yhdL (Probable anti-sigma-M factor YhdL), Bacillus subtilis

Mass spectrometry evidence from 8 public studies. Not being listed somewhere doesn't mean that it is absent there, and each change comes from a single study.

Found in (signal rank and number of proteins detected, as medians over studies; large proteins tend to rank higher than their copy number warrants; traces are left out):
* pellicle biofilm | no. 970 of 2500 (1 study)
* spores | no. 760 of 1300 (1 study)
* cultured cells | no. 930 of 1700 (6 studies, 450 to 1100)

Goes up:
* Bacillus subtilis cultures grown in LB medium at 37 °C | 30 min at 54 °C vs before heat shock, ymcA deletion | 2.3× (n=3)
* Bacillus subtilis cultures grown in LB medium at 37 °C | 60 min at 54 °C vs before heat shock, ymcA deletion | 2.4× (n=3)

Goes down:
* Bacillus subtilis 168 cells grown in LB | transition phase vs late exponential phase, wild type | 1.5× (n=4)